== Trypanosoma cruzi Flagellum attachment zone protein 8 (TCDM_02746) [V5BUY7] ==

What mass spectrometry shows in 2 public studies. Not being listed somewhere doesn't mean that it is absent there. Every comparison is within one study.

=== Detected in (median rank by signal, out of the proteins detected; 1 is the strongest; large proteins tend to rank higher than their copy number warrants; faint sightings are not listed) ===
- cultured cells (Trypanosoma cruzi with Rattus norvegicus) | rank 520 of 3100 (1 study)
- cultured cells | rank 990 of 3400 (2 studies, 810 to 1200)

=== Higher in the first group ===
- metacyclic trypomastigotes vs epimastigotes [Trypanosoma cruzi Sylvio X10 metacyclic trypomastigotes purified from culture vs Trypanosoma cruzi Sylvio X10 epimastigotes from axenic culture]: 1.7x (n=4)
- amastigotes vs epimastigotes [Trypanosoma cruzi Sylvio X10 amastigotes purified from infected H9-C2 cardiomyocyte cultures vs Trypanosoma cruzi Sylvio X10 epimastigotes from axenic culture]: 1.7x (n=4)